Title: Pmpcb (Mitochondrial-processing peptidase subunit beta) in Rattus norvegicus

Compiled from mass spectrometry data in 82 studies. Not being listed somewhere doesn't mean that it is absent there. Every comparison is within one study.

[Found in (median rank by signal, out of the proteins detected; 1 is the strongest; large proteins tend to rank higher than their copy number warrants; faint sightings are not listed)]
• kidney tubules	no. 260 of 5900 (1 study)
• heart ventricle	no. 410 of 2100 (1 study)
• atrial cardiomyocytes	no. 590 of 4400 (1 study)
• left ventricle	no. 730 of 5400 (1 study)
• spermatids	no. 730 of 4200 (1 study)
• spermatocytes	no. 780 of 4300 (1 study)
• INS-1E cells	no. 1200 of 10000 (1 study)
• Sertoli cells	no. 850 of 4400 (1 study)
• right ventricle	no. 720 of 3200 (2 studies, 660 to 780)
• glomerulus	no. 1100 of 6200 (1 study)
• right atrium	no. 1100 of 5700 (1 study)
• primitive heart tube	no. 1200 of 7100 (1 study)
• heart left ventricle	no. 830 of 3300 (4 studies, 490 to 990)
• heart primordium	no. 1200 of 7200 (1 study)
• left atrium	no. 1100 of 5600 (1 study)
• cerebellar white matter	no. 1100 of 4900 (1 study)
• heart	no. 860 of 3100 (12 studies, middle half 710 to 940)
• trigeminal ganglion	no. 1100 of 4800 (1 study)
• kidney	no. 1000 of 4000 (6 studies, 610 to 1800)
• cerebellum molecular layer	no. 1200 of 5100 (1 study)
• testis	no. 930 of 3000 (4 studies, 530 to 970)
• oligodendrocyte precursor cells	no. 1100 of 3400 (1 study)
• liver	no. 1100 of 3300 (12 studies, middle half 970 to 1300)
• bone marrow mesenchymal stromal cells	no. 1600 of 7300 (1 study)
• cardiomyocytes	no. 1200 of 3500 (4 studies, 350 to 1500)
• INS-1 832/13 cells	no. 1100 of 3200 (1 study)
• lateral septum	no. 1200 of 3800 (1 study)
• nucleus accumbens	no. 1600 of 5900 (2 studies, 250 to 2900)
• R28 cells	no. 1400 of 4200 (1 study)
• skeletal muscle	no. 1100 of 2600 (2 studies, 940 to 1200)
• muscle	no. 900 of 1400 (1 study)
• INS-1 cells	no. 1700 of 5000 (1 study)
• NR8383 cells	no. 1900 of 6000 (1 study)
• C6 cells	no. 930 of 1300 (1 study)
• thymus	no. 1600 of 3800 (1 study)
• neurointermediate lobe of pituitary	no. 2500 of 7400 (2 studies, 2400 to 2500)
• medial prefrontal cortex	no. 2000 of 4500 (1 study)
• spinal cord	no. 2200 of 5500 (4 studies, 490 to 3500)
• RCS cells	no. 1700 of 3400 (1 study)
• hippocampus	no. 2300 of 5600 (5 studies, 1500 to 2800)
• cultured neuronal cells	no. 2400 of 6300 (1 study)
• astrocytes	no. 1900 of 3700 (1 study)
• spleen	no. 1600 of 2600 (1 study)
• prostate	no. 2000 of 3900 (1 study)
• frontal cortex	no. 2500 of 5800 (2 studies, 2500 to 2600)
• cardiomyocyte-neuron co-culture	no. 1700 of 2500 (1 study)
• cardiac fibroblasts	no. 1800 of 2800 (1 study)
• PC12 cells	no. 2200 of 3700 (2 studies, 1900 to 2500)
• lung	no. 3100 of 7600 (2 studies, 2400 to 3800)
• brain	no. 2100 of 3300 (7 studies, 900 to 3200)
• medial amygdala	no. 2600 of 4500 (1 study)
• cortical neurons	no. 2700 of 4700 (1 study)
• submandibular gland	no. 3200 of 4700 (1 study)

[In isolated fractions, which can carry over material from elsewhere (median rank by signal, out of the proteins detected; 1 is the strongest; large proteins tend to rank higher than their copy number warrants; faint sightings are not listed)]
• INS-1E cells, membranes	no. 530 of 9300 (1 study)
• cardiomyocytes, membranes and myofilaments	no. 400 of 1500 (1 study)
• liver, microsomes	no. 990 of 5400 (1 study)
• right ventricle, mitochondria	no. 740 of 2500 (1 study)
• INS-1E cells, nucleus	no. 1900 of 9300 (1 study)

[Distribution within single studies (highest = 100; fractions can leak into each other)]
• left ventricle 100, right ventricle 94, right atrium 53, left atrium 49
• heart 100, testis 74, kidney 68, liver 67, down to lung 12
• kidney 100, testis 86, skeletal muscle 56, lung 24
• fractions of INS-1E cells: membranes 100, whole 36, nucleus 23

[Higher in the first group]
• membrane-enriched fraction of rat L6 myoblast cell line differentiated into myotubes | 7-day myotubes vs undifferentiated myoblasts | 1.7x (n=3)

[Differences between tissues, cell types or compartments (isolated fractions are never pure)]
• Rattus norvegicus | cardiac fibroblasts vs cardiomyocytes | 1.8x lower (n=3)
• Rattus norvegicus INS-1E cells | membrane fraction vs total lysate | 2.2x higher (n=3)
• Rattus norvegicus INS-1E cells | nucleus vs total lysate | 1.6x lower (n=3)
• Rattus norvegicus | kidney vs lung | 6.2x higher (n=8, technical repeats)
• Rattus norvegicus | tubules vs glomeruli, after ex vivo perifusion | 9.5x higher (n=3)
• heart tissue of rats | left atrium vs left ventricle | 2x lower (n=3)
• Rattus norvegicus | liver vs brain | 2.1x higher (n=8, technical repeats)
• Rattus norvegicus | lung vs kidney | 4.4x lower (n=4)
• heart tissue of rats | right atrium vs right ventricle | 1.7x lower (n=3)
• Rattus norvegicus | leg muscle vs kidney | 1.6x lower (n=4)
• Rattus norvegicus | testis vs liver, both fresh frozen | 1.5x higher (n=4)